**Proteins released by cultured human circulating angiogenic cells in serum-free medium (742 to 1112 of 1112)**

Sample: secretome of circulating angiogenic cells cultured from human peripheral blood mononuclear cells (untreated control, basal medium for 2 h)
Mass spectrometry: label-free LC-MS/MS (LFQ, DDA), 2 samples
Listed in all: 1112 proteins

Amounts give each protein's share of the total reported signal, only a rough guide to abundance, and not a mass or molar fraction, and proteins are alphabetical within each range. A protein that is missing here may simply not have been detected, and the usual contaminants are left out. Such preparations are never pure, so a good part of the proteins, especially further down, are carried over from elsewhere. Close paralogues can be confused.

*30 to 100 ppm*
gene	protein	known location
AARS1	Alanine--tRNA ligase, cytoplasmic	cytoplasm and nucleus
ABHD14B	Putative protein-lysine deacylase ABHD14B	cytoplasm and nucleus
ABI1	Abl interactor 1	cytoplasm and nucleus
ACAT1	Acetyl-CoA acetyltransferase, mitochondrial	mitochondrion
ACO1	Cytoplasmic aconitate hydratase	cytoplasm and cytosol
ADSL	Adenylosuccinate lyase	
ADSS2	Adenylosuccinate synthetase isozyme 2	cytoplasm and mitochondrion
AIF1	Allograft inflammatory factor 1	cytoplasm and cytoskeleton
ALAD	Delta-aminolevulinic acid dehydratase	cytoplasm and cytosol
ALDH16A1	Aldehyde dehydrogenase family 16 member A1	
ALYREF	THO complex subunit 4	nucleus and cytoplasm
ANK1	Ankyrin-1	cytoplasm and cytoskeleton
ANXA11	Annexin A11	cytoplasm and melanosome
APRT	Adenine phosphoribosyltransferase	cytoplasm
ARHGEF1	Rho guanine nucleotide exchange factor 1	cytoplasm and membrane
ARSA	Arylsulfatase A	endoplasmic reticulum and lysosome
ATG3	Ubiquitin-like-conjugating enzyme ATG3	cytoplasm
ATP5F1C	ATP synthase F(1) complex subunit gamma, mitochondrial	mitochondrion
ATP5PO	ATP synthase peripheral stalk subunit OSCP, mitochondrial	mitochondrion
BAX	Apoptosis regulator BAX	mitochondrion and cytoplasm
BID	BH3-interacting domain death agonist	cytoplasm and mitochondrion
BIN2	Bridging integrator 2	cytoplasm and cell projection
BLMH	Bleomycin hydrolase	cytoplasm and cytoplasmic granule
BOLA2	BolA-like protein 2	cytoplasm and nucleus
BSG	Basigin	melanosome and cell membrane
BST1	ADP-ribosyl cyclase/cyclic ADP-ribose hydrolase 2	cell membrane
BTF3	Transcription factor BTF3	cytoplasm and nucleus
C11orf54	Ester hydrolase C11orf54	nucleus and cytoplasm
C4B	Complement C4-B	secreted and synapse
CASP1	Caspase-1	cytoplasm and cell membrane
CD59	CD59 glycoprotein	cell membrane and secreted
CDC5L	Cell division cycle 5-like protein	nucleus and cytoplasm
CELF2	CUGBP Elav-like family member 2	nucleus and cytoplasm
CFHR4	Complement factor H-related protein 4	secreted
CFP	Properdin	secreted
CHMP4B	Charged multivesicular body protein 4b	cytoplasm and cytosol
CHORDC1	Cysteine and histidine-rich domain-containing protein 1	
CNBP	CCHC-type zinc finger nucleic acid binding protein	nucleus and cytoplasm
COL6A3	Collagen alpha-3(VI) chain	secreted and extracellular space
COLGALT1	Procollagen galactosyltransferase 1	endoplasmic reticulum
COMT	Catechol O-methyltransferase	cytoplasm and cell membrane
COPG1	Coatomer subunit gamma-1	cytoplasm and Golgi
CRIP1	Cysteine-rich protein 1	
CRLF3	Cytokine receptor-like factor 3	cytoplasm
CRYZ	Quinone oxidoreductase	cytoplasm
CTBS	Di-N-acetylchitobiase	lysosome
CTSA	Lysosomal protective protein	lysosome
CUTA	Protein CutA	
DAB2	Disabled homolog 2	cytoplasm and cytoplasmic vesicle
DAZAP1	DAZ-associated protein 1	cytoplasm and nucleus
DCTN1	Dynactin subunit 1	cytoplasm and cytoskeleton
DDAH2	Putative hydrolase DDAH2	cytoplasm and mitochondrion
DDI2	Protein DDI1 homolog 2	cytoplasm and cytosol
DDOST	Dolichyl-diphosphooligosaccharide--protein glycosyltransferase 48 kDa subunit	endoplasmic reticulum
DDX1	ATP-dependent RNA helicase DDX1	nucleus and cytoplasm
DDX3X/DDX3Y	ATP-dependent RNA helicase DDX3X	cell membrane and nucleus
DEK	Protein DEK	nucleus
DIAPH1	Protein diaphanous homolog 1	cell membrane and cell projection
DNPEP	Aspartyl aminopeptidase	cytoplasm
DPP3	Dipeptidyl peptidase 3	cytoplasm and cytosol
DPYSL3	Dihydropyrimidinase-related protein 3	cytoplasm and cell projection
DSTN	Destrin	
DUSP3	Dual specificity protein phosphatase 3	nucleus and cytoplasm
DYNLRB1/DYNLRB2	Dynein light chain roadblock-type 1	cytoplasm and cytoskeleton
ECH1	Delta(3,5)-Delta(2,4)-dienoyl-CoA isomerase, mitochondrial	mitochondrion and peroxisome
ECHDC1	Ethylmalonyl-CoA decarboxylase	cytoplasm and cytosol
ECHS1	Enoyl-CoA hydratase, mitochondrial	mitochondrion
ECI1	Enoyl-CoA delta isomerase 1, mitochondrial	mitochondrion
EIF2S1	Eukaryotic translation initiation factor 2 subunit 1	cytoplasm and stress granule
EIF2S3/EIF2S3B	Eukaryotic translation initiation factor 2 subunit 3	cytoplasm and cytosol
EIF3B	Eukaryotic translation initiation factor 3 subunit B	cytoplasm and stress granule
EIF3D	Eukaryotic translation initiation factor 3 subunit D	cytoplasm
EIF4B	Eukaryotic translation initiation factor 4B	
ESYT1	Extended synaptotagmin-1	endoplasmic reticulum and cell membrane
F13B	Coagulation factor XIII B chain	secreted
FABP5	Fatty acid-binding protein 5	cytoplasm and nucleus
FBL	rRNA 2'-O-methyltransferase fibrillarin	nucleus and nucleolus
FCGR3A	Low affinity immunoglobulin gamma Fc region receptor III-A	cell membrane and secreted
FH	Fumarate hydratase, mitochondrial	mitochondrion and cytoplasm
FOLR2/FOLR3	Folate receptor beta	cell membrane and secreted
FSCN1	Fascin	cytoplasm and cytosol
FYB1	FYN-binding protein 1	cytoplasm and nucleus
GGH	Gamma-glutamyl hydrolase	secreted and extracellular space
GNAS	Guanine nucleotide-binding protein G(s) subunit alpha isoforms short	cell membrane
GOT2	Aspartate aminotransferase, mitochondrial	mitochondrion and cell membrane
GPX4	Phospholipid hydroperoxide glutathione peroxidase GPX4	mitochondrion and cytoplasm
GSS	Glutathione synthetase	
GSTK1	Glutathione S-transferase kappa 1	peroxisome
GYG1	Glycogenin-1	cytoplasm and nucleus
HADHB	Trifunctional enzyme subunit beta, mitochondrial	mitochondrion and endoplasmic reticulum
HAGH	Hydroxyacylglutathione hydrolase, mitochondrial	mitochondrion and cytoplasm
HCK	Tyrosine-protein kinase HCK	lysosome and membrane
HEBP2	Heme-binding protein 2	cytoplasm and mitochondrion
HNRNPAB	Heterogeneous nuclear ribonucleoprotein A/B	nucleus and cytoplasm
HS1BP3	HCLS1-binding protein 3	
HYOU1	Hypoxia up-regulated protein 1	endoplasmic reticulum
ICAM3	Intercellular adhesion molecule 3	membrane
IFI16	Gamma-interferon-inducible protein 16	nucleus and cytoplasm
ILF2	Interleukin enhancer-binding factor 2	nucleus and nucleolus
ILK	Scaffold protein ILK	cell junction and focal adhesion
IMMT	MICOS complex subunit MIC60	mitochondrion
IMPDH2	Inosine-5'-monophosphate dehydrogenase 2	cytoplasm and nucleus
KARS1	Lysine--tRNA ligase	cytoplasm and cytosol
KCNAB2	Voltage-gated potassium channel subunit beta-2	cytoplasm and membrane
LCK	Tyrosine-protein kinase Lck	cell membrane and cytoplasm
LCP2	Lymphocyte cytosolic protein 2	cytoplasm
LMAN1	Protein ERGIC-53	endoplasmic reticulum and Golgi
LPXN	Leupaxin	cytoplasm and cell junction
LRG1	Leucine-rich alpha-2-glycoprotein	secreted
LTBP1	Latent-transforming growth factor beta-binding protein 1	secreted and extracellular space
MBNL1/MBNL3/MBNL2	Muscleblind-like protein 1	nucleus and cytoplasm
MCTS1	Malignant T-cell-amplified sequence 1	cytoplasm
MT-CO2	Cytochrome c oxidase subunit 2	mitochondrion
MX1/MX2	Interferon-induced GTP-binding protein Mx1	cytoplasm and endoplasmic reticulum
MYH10	Myosin-10	cell projection and lamellipodium
NADK	NAD kinase	
NAGA	Alpha-N-acetylgalactosaminidase	lysosome
NAPRT	Nicotinate phosphoribosyltransferase	cytoplasm and cytosol
NCF4	Neutrophil cytosol factor 4	cytoplasm and cytosol
NIBAN2	Protein Niban 2	cytoplasm and cytosol
NMT1	Glycylpeptide N-tetradecanoyltransferase 1	cytoplasm and cytosol
OLA1	Obg-like ATPase 1	cytoplasm and nucleus
PABPC4	Polyadenylate-binding protein 4	cytoplasm
PACSIN2	Protein kinase C and casein kinase substrate in neurons protein 2	cytoplasm and cytoskeleton
PCOLCE	Procollagen C-endopeptidase enhancer 1	secreted
PDAP1	28 kDa heat- and acid-stable phosphoprotein	
PFKL	ATP-dependent 6-phosphofructokinase, liver type	cytoplasm
PHPT1	14 kDa phosphohistidine phosphatase	cytoplasm
PITPNA	Phosphatidylinositol transfer protein alpha isoform	cytoplasm and nucleus
PITPNB	Phosphatidylinositol transfer protein beta isoform	Golgi and endoplasmic reticulum
PLEK	Pleckstrin	
PLTP	Phospholipid transfer protein	secreted and nucleus
POSTN	Periostin	Golgi and secreted
PPA1	Inorganic pyrophosphatase	cytoplasm
PPA2	Inorganic pyrophosphatase 2, mitochondrial	mitochondrion
PPIF	Peptidyl-prolyl cis-trans isomerase F, mitochondrial	mitochondrion
PPP1CC	Serine/threonine-protein phosphatase PP1-gamma catalytic subunit	cytoplasm and nucleus
PPP1R12A	Protein phosphatase 1 regulatory subunit 12A	cytoplasm and cytoskeleton
PPP1R7	Protein phosphatase 1 regulatory subunit 7	nucleus
PPP2CA/PPP2CB	Serine/threonine-protein phosphatase 2A catalytic subunit alpha isoform	cytoplasm and nucleus
PPT1	Palmitoyl-protein thioesterase 1	lysosome and secreted
PRCP	Lysosomal Pro-X carboxypeptidase	lysosome
PRKCD	Protein kinase C delta type	cytoplasm and perinuclear region
PRKDC	DNA-dependent protein kinase catalytic subunit	nucleus and nucleolus
PRPF19	Pre-mRNA-processing factor 19	nucleus and nucleoplasm
PRTN3	Myeloblastin	cytoplasmic granule and secreted
PSMB2	Proteasome subunit beta type-2	cytoplasm and nucleus
PSMB4	Proteasome subunit beta type-4	cytoplasm and nucleus
PSMC3	26S proteasome regulatory subunit 6A	cytoplasm and nucleus
PSMD11	26S proteasome non-ATPase regulatory subunit 11	nucleus and cytoplasm
PSMD2	26S proteasome non-ATPase regulatory subunit 2	
PSMD3	26S proteasome non-ATPase regulatory subunit 3	
PSMD7	26S proteasome non-ATPase regulatory subunit 7	
PTPA	Serine/threonine-protein phosphatase 2A activator	cytoplasm and nucleus
PYGB	Glycogen phosphorylase, brain form	
PYGL	Glycogen phosphorylase, liver form	cytoplasm and cytosol
RALB/RALA	Ras-related protein Ral-B	cell membrane and midbody
RALY	RNA-binding protein Raly	nucleus
RBBP4	Histone-binding protein RBBP4	nucleus and chromosome
RBM8A	RNA-binding protein 8A	nucleus and cytoplasm
RCC2	Protein RCC2	nucleus and nucleolus
RENBP	N-acylglucosamine 2-epimerase	
RETN	Resistin	secreted
RNASE2	Non-secretory ribonuclease	lysosome and cytoplasmic granule
RNF213	E3 ubiquitin-protein ligase RNF213	cytoplasm and cytosol
RP2	Protein XRP2	cell membrane and cell projection
RPL23	Large ribosomal subunit protein uL14	cytoplasm
RPS26/RPS26P11	Small ribosomal subunit protein eS26	cytoplasm and cytosol
RPS9	Small ribosomal subunit protein uS4	cytoplasm and nucleus
RUFY1	RUN and FYVE domain-containing protein 1	early endosome membrane
RUVBL1	RuvB-like 1	nucleus and nucleoplasm
SAFB/SAFB2	Scaffold attachment factor B1	nucleus
SDHA	Succinate dehydrogenase [ubiquinone] flavoprotein subunit, mitochondrial	mitochondrion
SF3A1	Splicing factor 3A subunit 1	nucleus
SF3A3	Splicing factor 3A subunit 3	nucleus
SF3B2	Splicing factor 3B subunit 2	nucleus
SF3B3	Splicing factor 3B subunit 3	nucleus
SGSH	N-sulphoglucosamine sulphohydrolase	lysosome
SHMT2	Serine hydroxymethyltransferase, mitochondrial	mitochondrion and cytoplasm
SHTN1	Shootin-1	perikaryon and cell projection
SLC2A1	Solute carrier family 2, facilitated glucose transporter member 1	cell membrane and melanosome
SMAP2	Stromal membrane-associated protein 2	cytoplasm
SMC1A	Structural maintenance of chromosomes protein 1A	nucleus and chromosome
SNRNP70	U1 small nuclear ribonucleoprotein 70 kDa	nucleus and nucleoplasm
SNRPE	Small nuclear ribonucleoprotein E	cytoplasm and cytosol
SPARC	SPARC	secreted and extracellular space
SQSTM1	Sequestosome-1	cytoplasmic vesicle and autophagosome
SRI	Sorcin	cytoplasm and sarcoplasmic reticulum membrane
SRSF10	Serine/arginine-rich splicing factor 10	nucleus and cytoplasm
SSR4	Translocon-associated protein subunit delta	endoplasmic reticulum
STK4	Serine/threonine-protein kinase 4	cytoplasm and nucleus
STMN1/STMN2	Stathmin	cytoplasm and cytoskeleton
STX12	Syntaxin-12	endosome membrane and Golgi
STXBP2	Syntaxin-binding protein 2	
SUMO2/SUMO4/SUMO3	Small ubiquitin-related modifier 2	nucleus and pml body
SUN2	SUN domain-containing protein 2	nucleus and endosome membrane
TFAM	Transcription factor A, mitochondrial	mitochondrion
TKFC	Triokinase/FMN cyclase	
TMED10	Transmembrane emp24 domain-containing protein 10	endoplasmic reticulum and Golgi
TMX1	Thioredoxin-related transmembrane protein 1	endoplasmic reticulum and mitochondrion
TOR1AIP1	Torsin-1A-interacting protein 1	nucleus
TRIM25	E3 ubiquitin/ISG15 ligase TRIM25	cytoplasm and stress granule
TSTD1	Thiosulfate:glutathione sulfurtransferase	cytoplasm and perinuclear region
TUBA1C	Tubulin alpha-1C chain	cytoplasm and cytoskeleton
TUBB6	Tubulin beta-6 chain	cytoplasm and cytoskeleton
U2AF1L4/U2AF1	Splicing factor U2AF 26 kDa subunit	nucleus and cytoplasm
U2AF2	Splicing factor U2AF 65 kDa subunit	nucleus
UAP1L1	UDP-N-acetylhexosamine pyrophosphorylase-like protein 1	
UBA2	SUMO-activating enzyme subunit 2	cytoplasm and nucleus
UGGT1	UDP-glucose:glycoprotein glucosyltransferase 1	endoplasmic reticulum
UQCRB	Cytochrome b-c1 complex subunit 7	mitochondrion
UQCRC2	Cytochrome b-c1 complex subunit 2, mitochondrial	mitochondrion
USP5	Ubiquitin carboxyl-terminal hydrolase 5	cytoplasm and stress granule
VAMP8	Vesicle-associated membrane protein 8	lysosome and early endosome membrane
VPS35	Vacuolar protein sorting-associated protein 35	cytoplasm and membrane
VPS4A	Vacuolar protein sorting-associated protein 4A	late endosome membrane and midbody
VSIG4	V-set and immunoglobulin domain-containing protein 4	membrane
WAS	Actin nucleation-promoting factor WAS	cytoplasm and cytoskeleton
ZYX	Zyxin	cytoplasm and cytoskeleton

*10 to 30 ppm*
gene	protein	known location
ACAA1	3-ketoacyl-CoA thiolase, peroxisomal	peroxisome
ACP1	Low molecular weight phosphotyrosine protein phosphatase	cytoplasm
AIFM1	Apoptosis-inducing factor 1, mitochondrial	mitochondrion and cytoplasm
AK3	GTP:AMP phosphotransferase AK3, mitochondrial	mitochondrion
AMDHD2	N-acetylglucosamine-6-phosphate deacetylase	
ANXA7	Annexin A7	
AP3S1	AP-3 complex subunit sigma-1	Golgi and cytoplasmic vesicle membrane
ARHGAP25	Rho GTPase-activating protein 25	
ARHGAP4	Rho GTPase-activating protein 4	cytoplasm
ATP6V1D	V-type proton ATPase subunit D	membrane and cytoplasmic vesicle
BPGM	Bisphosphoglycerate mutase	
C5AR1	C5a anaphylatoxin chemotactic receptor 1	cell membrane and cytoplasmic vesicle
CAMK2D	Calcium/calmodulin-dependent protein kinase type II subunit delta	cell membrane and sarcolemma
CFI	Complement factor I	secreted and extracellular space
CNPY2	Protein canopy homolog 2	endoplasmic reticulum
CPNE3	Copine-3	nucleus and cytoplasm
DCXR	L-xylulose reductase	membrane
DDB1	DNA damage-binding protein 1	cytoplasm and nucleus
DECR1	2,4-dienoyl-CoA reductase [(3E)-enoyl-CoA-producing], mitochondrial	mitochondrion
DEF6	Differentially expressed in FDCP 6 homolog	cytoplasm and cell membrane
DHRS7	Dehydrogenase/reductase SDR family member 7	endoplasmic reticulum
DLG5	Disks large homolog 5	cell junction and cell membrane
DNAJA2	DnaJ homolog subfamily A member 2	membrane
DNAJB1	DnaJ homolog subfamily B member 1	cytoplasm and nucleus
DNAJC8	DnaJ homolog subfamily C member 8	nucleus
DNAJC9	DnaJ homolog subfamily C member 9	nucleus and cytoplasm
DNPH1	5-hydroxymethyl-dUMP N-hydrolase	cytoplasm and nucleus
DPP4	Dipeptidyl peptidase 4	secreted and cell membrane
DYNC1I2	Cytoplasmic dynein 1 intermediate chain 2	cytoplasm and cytoskeleton
EHD1	EH domain-containing protein 1	recycling endosome membrane and early endosome membrane
EIF1/EIF1B	Eukaryotic translation initiation factor 1	cytoplasm
EIF3G	Eukaryotic translation initiation factor 3 subunit G	cytoplasm and nucleus
EIF3I	Eukaryotic translation initiation factor 3 subunit I	cytoplasm
EIF4A3	Eukaryotic initiation factor 4A-III	nucleus and cytoplasm
EIF4E	Eukaryotic translation initiation factor 4E	cytoplasm and p-body
EIF5	Eukaryotic translation initiation factor 5	cytoplasm
EIF6	Eukaryotic translation initiation factor 6	cytoplasm and nucleus
ELAVL1/ELAVL2/ELAVL4	ELAV-like protein 1	cytoplasm and nucleus
ELMO2	Engulfment and cell motility protein 2	cytoplasm and cytosol
ERAP1	Endoplasmic reticulum aminopeptidase 1	endoplasmic reticulum
ERO1A	ERO1-like protein alpha	endoplasmic reticulum and Golgi
FCHO2	F-BAR domain only protein 2	membrane and clathrin-coated pit
GALNS	N-acetylgalactosamine-6-sulfatase	lysosome
GARS1	Glycine--tRNA ligase	cytoplasm and cell projection
GBA1	Lysosomal acid glucosylceramidase	lysosome
GFUS	GDP-L-fucose synthase	
GOT1	Aspartate aminotransferase, cytoplasmic	cytoplasm
GRHPR	Glyoxylate reductase/hydroxypyruvate reductase	
GZMA	Granzyme A	secreted and cytoplasmic granule
GZMH	Granzyme H	cytolytic granule
HCFC1	Host cell factor 1	cytoplasm and nucleus
HINT2	Adenosine 5'-monophosphoramidase HINT2	mitochondrion
HNRNPH2	Heterogeneous nuclear ribonucleoprotein H2	nucleus and nucleoplasm
HSD17B14	L-fucose dehydrogenase	cytoplasm
HSPH1	Heat shock protein 105 kDa	cytoplasm
IFI35	Interferon-induced 35 kDa protein	cytoplasm and nucleus
IMPA1	Inositol monophosphatase 1	cytoplasm
ITGB1	Integrin beta-1	cell membrane and cell projection
ITPA	Inosine triphosphate pyrophosphatase	cytoplasm
LACTB	Serine beta-lactamase-like protein LACTB, mitochondrial	mitochondrion
LARS1	Leucine--tRNA ligase, cytoplasmic	cytoplasm
LIMS1	LIM and senescent cell antigen-like-containing domain protein 1	cell junction and focal adhesion
LRPAP1	Alpha-2-macroglobulin receptor-associated protein	rough endoplasmic reticulum lumen and endoplasmic reticulum
LUC7L2	Putative RNA-binding protein Luc7-like 2	nucleus and nucleoplasm
MAP2K1/MAP2K2	Dual specificity mitogen-activated protein kinase kinase 1	cytoplasm and cytoskeleton
MTDH	Protein LYRIC	endoplasmic reticulum and nucleus
MTHFD1	C-1-tetrahydrofolate synthase, cytoplasmic	cytoplasm
MYH11	Myosin-11	melanosome
MYO1F	Unconventional myosin-If	
NCKAP1L	Nck-associated protein 1-like	cell membrane and cytoplasm
NEXN	Nexilin	cytoplasm and cytoskeleton
NIT2	Omega-amidase NIT2	cytoplasm
NLN	Neurolysin, mitochondrial	mitochondrion and cytoplasm
NNT	NAD(P) transhydrogenase, mitochondrial	mitochondrion
NPL	N-acetylneuraminate lyase	cytoplasm
NPLOC4	Nuclear protein localization protein 4 homolog	cytoplasm and cytosol
NSFL1C	NSFL1 cofactor p47	nucleus and Golgi
PALLD	Palladin	cytoplasm and cytoskeleton
PCK2	Phosphoenolpyruvate carboxykinase [GTP], mitochondrial	mitochondrion
PDHB	Pyruvate dehydrogenase E1 component subunit beta, mitochondrial	mitochondrion
PFKP	ATP-dependent 6-phosphofructokinase, platelet type	cytoplasm
PGLYRP2	N-acetylmuramoyl-L-alanine amidase	secreted and membrane
PGRMC2	Membrane-associated progesterone receptor component 2	membrane and nucleus
POR	NADPH--cytochrome P450 reductase	endoplasmic reticulum
PREP	Prolyl endopeptidase	cytoplasm
PRPF8	Pre-mRNA-processing-splicing factor 8	nucleus
PRPS1/PRPS1L1/PRPS2	Ribose-phosphate pyrophosphokinase 1	
PRPSAP2	Phosphoribosyl pyrophosphate synthase-associated protein 2	
PSMA3	Proteasome subunit alpha type-3	cytoplasm and nucleus
PSMB3	Proteasome subunit beta type-3	cytoplasm and nucleus
PSMD1	26S proteasome non-ATPase regulatory subunit 1	
QDPR	Dihydropteridine reductase	
RAB3IL1	Guanine nucleotide exchange factor for Rab-3A	
RAB9A	Ras-related protein Rab-9A	cell membrane and endoplasmic reticulum
RAD23A	UV excision repair protein RAD23 homolog A	nucleus
RAD23B	UV excision repair protein RAD23 homolog B	nucleus and cytoplasm
RBM39	RNA-binding protein 39	nucleus
RCC1	Regulator of chromosome condensation	nucleus and chromosome
RO60	RNA-binding protein RO60	cytoplasm
RPA1	Replication protein A 70 kDa DNA-binding subunit	nucleus and pml body
RPE/RPEL1	Ribulose-phosphate 3-epimerase	
RPN2	Dolichyl-diphosphooligosaccharide--protein glycosyltransferase subunit 2	endoplasmic reticulum
RTRAF	RNA transcription, translation and transport factor protein	nucleus and cytoplasm
S100A12	Protein S100-A12	secreted and cytoplasm
SAR1A	Small COPII coat GTPase SAR1A	endoplasmic reticulum and Golgi
SARNP	SAP domain-containing ribonucleoprotein	nucleus
SCARB2	Lysosome membrane protein 2	lysosome
SFXN1	Sideroflexin-1	mitochondrion
SLFN5	Schlafen family member 5	
SMARCC2	SWI/SNF complex subunit SMARCC2	nucleus
SNX27	Sorting nexin-27	early endosome membrane and cytoplasm
SRRT	Serrate RNA effector molecule homolog	nucleus and nucleoplasm
STK10	Serine/threonine-protein kinase 10	cell membrane
STK26	Serine/threonine-protein kinase 26	cytoplasm and Golgi
SUMF2	Inactive C-alpha-formylglycine-generating enzyme 2	endoplasmic reticulum
TAF15	TATA-binding protein-associated factor 2N	nucleus and cytoplasm
TARS1	Threonine--tRNA ligase 1, cytoplasmic	cytoplasm
TBXAS1	Thromboxane-A synthase	endoplasmic reticulum
TCEA1/TCEA2	Transcription elongation factor A protein 1	nucleus
TCIRG1	V-type proton ATPase 116 kDa subunit a 3	membrane
TCN2	Transcobalamin-2	secreted
THEMIS2	Protein THEMIS2	nucleus and cytoplasm
THYN1	Thymocyte nuclear protein 1	nucleus
TOP2B	DNA topoisomerase 2-beta	nucleus and nucleolus
TPP2	Tripeptidyl-peptidase 2	cytoplasm and nucleus
UQCRQ	Cytochrome b-c1 complex subunit 8	mitochondrion
USP14	Ubiquitin carboxyl-terminal hydrolase 14	cytoplasm and cell membrane
USP7	Ubiquitin carboxyl-terminal hydrolase 7	nucleus and cytoplasm
VARS1	Valine--tRNA ligase	
VPS29	Vacuolar protein sorting-associated protein 29	cytoplasm and membrane
XRN2	5'-3' exoribonuclease 2	nucleus and nucleolus

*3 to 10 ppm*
symbol	protein	known location
ACADM	Medium-chain specific acyl-CoA dehydrogenase, mitochondrial	mitochondrion
ADD1	Alpha-adducin	cytoplasm and cytoskeleton
AHCYL2	Adenosylhomocysteinase 3	cytoplasm and microsome
AP2A1	AP-2 complex subunit alpha-1	cell membrane and membrane
CHMP4A	Charged multivesicular body protein 4a	cytoplasmic vesicle membrane and late endosome membrane
COX6C	Cytochrome c oxidase subunit 6C	mitochondrion
CXCL12	Stromal cell-derived factor 1	secreted
CZIB	CXXC motif containing zinc binding protein	
DNM1L	Dynamin-1-like protein	cytoplasm and cytosol
EPB41	Protein 4.1	cytoplasm and cytoskeleton
FARSB	Phenylalanine--tRNA ligase beta subunit	cytoplasm
FNBP1	Formin-binding protein 1	cytoplasm and cytoskeleton
GSTT1	Glutathione S-transferase theta-1	cytoplasm
HIBADH	3-hydroxyisobutyrate dehydrogenase, mitochondrial	mitochondrion
LILRB2/LILRA1/LILRB1	Leukocyte immunoglobulin-like receptor subfamily B member 2	cell membrane
PPM1A/PPM1B	Protein phosphatase 1A	nucleus and cytoplasm
QSOX1	Sulfhydryl oxidase 1	Golgi and secreted
SRP68	Signal recognition particle subunit SRP68	cytoplasm and nucleus
SUGT1	Protein SGT1 homolog	cytoplasm and nucleus
WDR37	WD repeat-containing protein 37	cytoplasm and nucleus

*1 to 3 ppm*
gene name	protein name	known location
TAPBP	Tapasin	endoplasmic reticulum